RB binding protein 6, ubiquitin ligase (RBBP6) in Chlorocebus sabaeus [A0A0D9R2L8]

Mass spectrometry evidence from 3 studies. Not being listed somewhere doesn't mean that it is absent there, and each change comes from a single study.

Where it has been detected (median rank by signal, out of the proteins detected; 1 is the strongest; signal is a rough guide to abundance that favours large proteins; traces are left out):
- COS-7 cells: no. 1600 of 7900 (1 study)
- Vero E6 cells (Chlorocebus sabaeus with Severe acute respiratory syndrome coronavirus 2): no. 2400 of 5200 (2 studies, 1200 to 3500)
- Vero E6 cells: no. 2600 of 5100 (2 studies, 1300 to 3800)